Keratinocyte serum-free medium versus serum-containing MEM in human RWPE-1 prostate epithelial cells (1 to 322 of 644)

RWPE-1 benign prostate epithelial cells were grown either in their usual keratinocyte serum-free medium or in minimum essential medium with fetal bovine serum, the medium used for the cancer lines in the same study. Keratinocyte serum-free medium is low in calcium and contains growth supplements. Serum and higher calcium tend to push epithelial cells of this kind toward squamous differentiation.

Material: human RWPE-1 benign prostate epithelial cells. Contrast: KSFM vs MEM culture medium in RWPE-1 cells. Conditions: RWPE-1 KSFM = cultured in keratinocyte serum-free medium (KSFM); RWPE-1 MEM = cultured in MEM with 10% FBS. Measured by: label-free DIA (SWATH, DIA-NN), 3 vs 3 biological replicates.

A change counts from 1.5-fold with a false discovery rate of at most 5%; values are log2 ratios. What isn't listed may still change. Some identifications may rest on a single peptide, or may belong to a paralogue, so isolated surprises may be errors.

Of 6648 proteins compared, 160 were higher and 484 lower in “RWPE-1 KSFM” than in “RWPE-1 MEM”.

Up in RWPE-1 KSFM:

| symbol | accession | log2 fold change |
| --- | --- | --- |
| IFRD1 | O00458 | +2.9 |
| RBM24 | Q9BX46 | +2.7 |
| TFCP2L1 | Q9NZI6 | +2.7 |
| ABCD1 | P33897 | +2.5 |
| RAD51AP1 | Q96B01 | +2.2 |
| LAMA3 | Q16787 | +1.9 |
| SULF2 | Q8IWU5 | +1.7 |
| EFEMP1 | Q12805 | +1.5 |
| TOP2A | P11388 | +1.4 |
| PLLP | Q9Y342 | +1.4 |
| IRS1 | P35568 | +1.4 |
| ANLN | Q9NQW6 | +1.4 |
| IVNS1ABP | Q9Y6Y0 | +1.3 |
| HSPA5 | P11021 | +1.3 |
| KIF2C | Q99661 | +1.3 |
| PBK | Q96KB5 | +1.3 |
| MICAL2 | O94851 | +1.3 |
| CKAP2 | Q8WWK9 | +1.2 |
| IFRD2 | Q12894 | +1.2 |
| METTL8 | Q9H825 | +1.2 |
| LAMA5 | O15230 | +1.2 |
| ANKRD22 | Q5VYY1 | +1.2 |
| HSD11B2 | P80365 | +1.2 |
| SVEP1 | Q4LDE5 | +1.2 |
| CDCA8 | Q53HL2 | +1.1 |
| ANXA6 | P08133 | +1.1 |
| ALDH3A1 | P30838 | +1.1 |
| CAPS | Q13938 | +1.1 |
| CCNB1 | P14635 | +1.1 |
| DTWD2 | Q8NBA8 | +1.1 |
| ADGRF1 | Q5T601 | +1.1 |
| FAM83D | Q9H4H8 | +1.1 |
| NOTCH3 | Q9UM47 | +1.1 |
| ECT2 | Q9H8V3 | +1.0 |
| DST | Q03001 | +1.0 |
| SLC38A5 | Q8WUX1 | +1.0 |
| HSP90B1 | P14625 | +1.0 |
| FLRT3 | Q9NZU0 | +1.0 |
| EEF1AKMT4 | P0DPD7 | +1.0 |
| TMEM177 | Q53S58 | +1.0 |
| HLTF | Q14527 | +0.9 |
| SCML2 | Q9UQR0 | +0.9 |
| SLC29A1 | Q99808 | +0.9 |
| SEMA3C | Q99985 | +0.9 |
| PEX26 | Q7Z412 | +0.9 |
| CMBL | Q96DG6 | +0.9 |
| PDIA4 | P13667 | +0.9 |
| ISYNA1 | Q9NPH2 | +0.9 |
| TRPC4/TRPC5 | Q9UBN4 | +0.9 |
| TPX2 | Q9ULW0 | +0.9 |
| ANKRD2 | Q9GZV1 | +0.9 |
| BUB1B | O60566 | +0.9 |
| GSTCD | Q8NEC7 | +0.9 |
| EPPK1 | P58107 | +0.9 |
| MRPS12 | O15235 | +0.8 |
| TUBGCP6 | Q96RT7 | +0.8 |
| PLCH1 | Q4KWH8 | +0.8 |
| HPDL | Q96IR7 | +0.8 |
| WLS | Q5T9L3 | +0.8 |
| ALPP | P05187 | +0.8 |
| STN1 | Q9H668 | +0.8 |
| IMPDH1 | P20839 | +0.8 |
| EPCAM | P16422 | +0.8 |
| EPHA2 | P29317 | +0.8 |
| IFT172 | Q9UG01 | +0.8 |
| PRC1 | O43663 | +0.8 |
| AURKB | Q96GD4 | +0.8 |
| CBX5 | P45973 | +0.8 |
| SLC2A1 | P11166 | +0.8 |
| NCAPD2 | Q15021 | +0.8 |
| KIF20A | O95235 | +0.8 |
| CDK1 | P06493 | +0.8 |
| MRPL30 | Q8TCC3 | +0.8 |
| TP63 | Q9H3D4 | +0.8 |
| RCCD1 | A6NED2 | +0.8 |
| NCAPH | Q15003 | +0.8 |
| CRIM1 | Q9NZV1 | +0.8 |
| LAMB1 | P07942 | +0.8 |
| TRIP13 | Q15645 | +0.8 |
| PHIP | Q8WWQ0 | +0.8 |
| ABCC4 | O15439 | +0.8 |
| NCAPG | Q9BPX3 | +0.8 |
| TTK | P33981 | +0.8 |
| TUT4 | Q5TAX3 | +0.8 |
| ACSS1 | Q9NUB1 | +0.7 |
| MANF | P55145 | +0.7 |
| TMEM230 | Q96A57 | +0.7 |
| NUSAP1 | Q9BXS6 | +0.7 |
| HSPA12A | O43301 | +0.7 |
| CALR | P27797 | +0.7 |
| MRM1 | Q6IN84 | +0.7 |
| YBX2 | Q9Y2T7 | +0.7 |
| LDAH | Q9H6V9 | +0.7 |
| KIF14 | Q15058 | +0.7 |
| SNCG | O76070 | +0.7 |
| CENPP | Q6IPU0 | +0.7 |
| RBFA | Q8N0V3 | +0.7 |
| PDCD4 | Q53EL6 | +0.7 |
| FSCN1 | Q16658 | +0.7 |
| CYP2S1 | Q96SQ9 | +0.7 |
| PDCD2L | Q9BRP1 | +0.7 |
| ACY1 | Q03154 | +0.7 |
| CLCN2 | P51788 | +0.7 |
| DPYSL5 | Q9BPU6 | +0.7 |
| NUDT8 | Q8WV74 | +0.7 |
| KIF22 | Q14807 | +0.7 |
| HERPUD2 | Q9BSE4 | +0.7 |
| PPIB | P23284 | +0.7 |
| LPIN1 | Q14693 | +0.7 |
| PLD1 | Q13393 | +0.7 |
| ZNF629 | Q9UEG4 | +0.7 |
| AKR7A3 | O95154 | +0.7 |
| KIF11 | P52732 | +0.7 |
| GLDC | P23378 | +0.7 |
| RACGAP1 | Q9H0H5 | +0.7 |
| DCAF16 | Q9NXF7 | +0.7 |
| RAB3D | O95716 | +0.7 |
| CCNB2 | O95067 | +0.7 |
| TNFRSF10B | O14763 | +0.7 |
| EEF2K | O00418 | +0.7 |
| SLC2A5 | P22732 | +0.7 |
| GALNT1 | Q10472 | +0.6 |
| ABCB6 | Q9NP58 | +0.6 |
| HDGFL3 | Q9Y3E1 | +0.6 |
| CIT | O14578 | +0.6 |
| SGTB | Q96EQ0 | +0.6 |
| KIFC1 | Q9BW19 | +0.6 |
| MRPS11 | P82912 | +0.6 |
| H3-7 | Q5TEC6 | +0.6 |
| MTR | Q99707 | +0.6 |
| GSTM3 | P21266 | +0.6 |
| ABHD10 | Q9NUJ1 | +0.6 |
| RIN1 | Q13671 | +0.6 |
| AMZ2 | Q86W34 | +0.6 |
| PRMT3 | O60678 | +0.6 |
| KNSTRN | Q9Y448 | +0.6 |
| DLGAP5 | Q15398 | +0.6 |
| MT-ND4 | P03905 | +0.6 |
| NUF2 | Q9BZD4 | +0.6 |
| CLSTN1 | O94985 | +0.6 |
| MACROD1 | Q9BQ69 | +0.6 |
| HMMR | O75330 | +0.6 |
| CKB | P12277 | +0.6 |
| CBARP | Q8N350 | +0.6 |
| FBXO2 | Q9UK22 | +0.6 |
| PIK3R1 | P27986 | +0.6 |
| NPNT | Q6UXI9 | +0.6 |
| H2BC12/H2BC12L/H2BC5/… | O60814 | +0.6 |
| NNMT | P40261 | +0.6 |
| SLC16A1 | P53985 | +0.6 |
| AHNAK2 | Q8IVF2 | +0.6 |
| RTL8A | Q9BWD3 | +0.6 |
| CEP170 | Q5SW79 | +0.6 |
| CUL7 | Q14999 | +0.6 |
| ARAP3 | Q8WWN8 | +0.6 |
| MKI67 | P46013 | +0.6 |
| WDR12 | Q9GZL7 | +0.6 |
| PYGB | P11216 | +0.6 |
| NME2P1 | O60361 | +0.6 |
| KDM8 | Q8N371 | +0.6 |

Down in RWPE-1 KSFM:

| gene | accession | log2 fold change |
| --- | --- | --- |
| IVL | P07476 | -4.3 |
| FOLH1 | Q04609 | -3.8 |
| CRABP2 | P29373 | -3.7 |
| IFIT2 | P09913 | -3.5 |
| IGFBP3 | P17936 | -3.4 |
| IFIT3 | O14879 | -3.4 |
| ITGA2 | P17301 | -2.7 |
| PSCA | O43653 | -2.7 |
| APOL2 | Q9BQE5 | -2.6 |
| TNFSF10 | P50591 | -2.6 |
| NECTIN4 | Q96NY8 | -2.6 |
| BST2 | Q10589 | -2.5 |
| GPRC5A | Q8NFJ5 | -2.5 |
| RAET1L/RAET1G/ULBP2 | Q5VY80 | -2.2 |
| SAMD9 | Q5K651 | -2.2 |
| HLA-B | P01889 | -2.2 |
| S100P | P25815 | -2.2 |
| TUFT1 | Q9NNX1 | -2.2 |
| ISG20 | Q96AZ6 | -2.2 |
| IFIH1 | Q9BYX4 | -2.1 |
| UGCG | Q16739 | -2.1 |
| HLA-C | P10321 | -2.0 |
| TACSTD2 | P09758 | -2.0 |
| EPB41L1 | Q9H4G0 | -1.9 |
| PSMB10 | P40306 | -1.9 |
| LITAF | Q99732 | -1.8 |
| CASP4 | P49662 | -1.8 |
| CLDN4 | O14493 | -1.8 |
| ETV6 | P41212 | -1.8 |
| ITGB6 | P18564 | -1.8 |
| ST14 | Q9Y5Y6 | -1.7 |
| RIGI | O95786 | -1.7 |
| ITM2B | Q9Y287 | -1.7 |
| CLDN3 | O15551 | -1.7 |
| DAPK2 | Q9UIK4 | -1.7 |
| RNASE7 | Q9H1E1 | -1.7 |
| STAT5A | P42229 | -1.7 |
| KCTD5 | Q9NXV2 | -1.6 |
| RAB11FIP1 | Q6WKZ4 | -1.6 |
| SCEL | O95171 | -1.6 |
| SCNN1A | P37088 | -1.6 |
| MED4 | Q9NPJ6 | -1.6 |
| RNF167 | Q9H6Y7 | -1.6 |
| TRAFD1 | O14545 | -1.6 |
| PTPRK | Q15262 | -1.6 |
| LRP10 | Q7Z4F1 | -1.6 |
| PFKFB3 | Q16875 | -1.6 |
| WBP2 | Q969T9 | -1.6 |
| CEMIP2 | Q9UHN6 | -1.6 |
| SCARB1 | Q8WTV0 | -1.6 |
| PAPSS2 | O95340 | -1.6 |
| CCNDBP1 | O95273 | -1.5 |
| SQSTM1 | Q13501 | -1.5 |
| C6orf132 | Q5T0Z8 | -1.5 |
| PDLIM5 | Q96HC4 | -1.5 |
| ELF3 | P78545 | -1.5 |
| TINAGL1 | Q9GZM7 | -1.5 |
| SPPL2A | Q8TCT8 | -1.5 |
| NABP1 | Q96AH0 | -1.5 |
| SMARCA1 | P28370 | -1.5 |
| HLA-A | P04439 | -1.5 |
| ITGA5 | P08648 | -1.5 |
| RBM3 | P98179 | -1.5 |
| CRYBG2 | Q8N1P7 | -1.4 |
| ALDH1A3 | P47895 | -1.4 |
| CAMK1D | Q8IU85 | -1.4 |
| VSIR | Q9H7M9 | -1.4 |
| SERPINB2 | P05120 | -1.4 |
| NHERF1 | O14745 | -1.4 |
| RAB43 | Q86YS6 | -1.4 |
| IL6ST | P40189 | -1.4 |
| SMIM12 | Q96EX1 | -1.4 |
| MGLL | Q99685 | -1.4 |
| TRAPPC14 | Q8WVR3 | -1.4 |
| ISG15 | P05161 | -1.4 |
| GIPC1 | O14908 | -1.4 |
| SLC27A5 | Q9Y2P5 | -1.4 |
| B2M | P61769 | -1.4 |
| SPINT1 | O43278 | -1.3 |
| EPS8L1 | Q8TE68 | -1.3 |
| MAP1LC3A | Q9H492 | -1.3 |
| C2orf76 | Q3KRA6 | -1.3 |
| OCLN | Q16625 | -1.3 |
| GBP2 | P32456 | -1.3 |
| PRKG1 | Q13976 | -1.3 |
| NDFIP1 | Q9BT67 | -1.3 |
| KRT7 | P08729 | -1.3 |
| TLE5 | Q08117 | -1.3 |
| RNF149 | Q8NC42 | -1.3 |
| PRSS8 | Q16651 | -1.3 |
| TMEM59 | Q9BXS4 | -1.3 |
| INPP1 | P49441 | -1.3 |
| DHRS3 | O75911 | -1.3 |
| TAX1BP1 | Q86VP1 | -1.3 |
| GBP1 | P32455 | -1.2 |
| S100A8 | P05109 | -1.2 |
| CDC34 | P49427 | -1.2 |
| GRN | P28799 | -1.2 |
| ZNFX1 | Q9P2E3 | -1.2 |
| ABHD4 | Q8TB40 | -1.2 |
| LAPTM4A | Q15012 | -1.2 |
| SORT1 | Q99523 | -1.2 |
| MAP7D1 | Q3KQU3 | -1.2 |
| LY6K | Q17RY6 | -1.2 |
| ZFAND6 | Q6FIF0 | -1.2 |
| UBE2L6 | O14933 | -1.2 |
| LAMC2 | Q13753 | -1.2 |
| PEA15 | Q15121 | -1.2 |
| HPGD | P15428 | -1.2 |
| SDCBP | O00560 | -1.2 |
| NEU1 | Q99519 | -1.2 |
| SERF2 | P84101 | -1.2 |
| POF1B | Q8WVV4 | -1.2 |
| MVP | Q14764 | -1.2 |
| RIPK4 | P57078 | -1.2 |
| RHOF | Q9HBH0 | -1.2 |
| TAGLN | Q01995 | -1.2 |
| OPTN | Q96CV9 | -1.2 |
| PLOD2 | O00469 | -1.2 |
| VMA22 | Q96NT0 | -1.2 |
| REEP3 | Q6NUK4 | -1.2 |
| TLR3 | O15455 | -1.2 |
| NCSTN | Q92542 | -1.1 |
| HIGD1A | Q9Y241 | -1.1 |
| STAP2 | Q9UGK3 | -1.1 |
| DDX60 | Q8IY21 | -1.1 |
| ZNF503 | Q96F45 | -1.1 |
| RND3 | P61587 | -1.1 |
| SECTM1 | Q8WVN6 | -1.1 |
| CDC123 | O75794 | -1.1 |
| RHOBTB3 | O94955 | -1.1 |
| TRIM16 | O95361 | -1.1 |
| TPBG | Q13641 | -1.1 |
| MAFF | Q9ULX9 | -1.1 |
| ABCA12 | Q86UK0 | -1.1 |
| DTX3L | Q8TDB6 | -1.1 |
| CTSA | P10619 | -1.1 |
| RASSF5 | Q8WWW0 | -1.1 |
| CLIC3 | O95833 | -1.1 |
| UNC93B1 | Q9H1C4 | -1.1 |
| TRIM21 | P19474 | -1.1 |
| NECTIN1 | Q15223 | -1.1 |
| ZNF385A | Q96PM9 | -1.1 |
| DPP4 | P27487 | -1.1 |
| MPZL2 | O60487 | -1.1 |
| MYO6 | Q9UM54 | -1.1 |
| PTGES | O14684 | -1.1 |
| ZFAND5 | O76080 | -1.1 |
| WIPF2 | Q8TF74 | -1.1 |
| CALCOCO1 | Q9P1Z2 | -1.1 |
| RNASEL | Q05823 | -1.1 |
| TMBIM1 | Q969X1 | -1.1 |
| SCD | O00767 | -1.1 |
| IFIT1 | P09914 | -1.1 |
| PEX13 | Q92968 | -1.1 |
| UBL5 | Q9BZL1 | -1.1 |
| LSR | Q86X29 | -1.1 |
| CDKN1B | P46527 | -1.1 |
| TOR1AIP2 | Q8NFQ8 | -1.0 |
| ICAM1 | P05362 | -1.0 |
| GRB7 | Q14451 | -1.0 |
| PLD3 | Q8IV08 | -1.0 |

Involucrin, a marker of squamous differentiation, is much lower in keratinocyte serum-free medium. So are interferon-induced proteins such as IFIT2, IFIT3, BST2 and ISG20. Mitotic proteins including TOP2A, cyclin B1, anillin and KIF2C are higher, consistent with faster proliferation in the serum-free growth medium.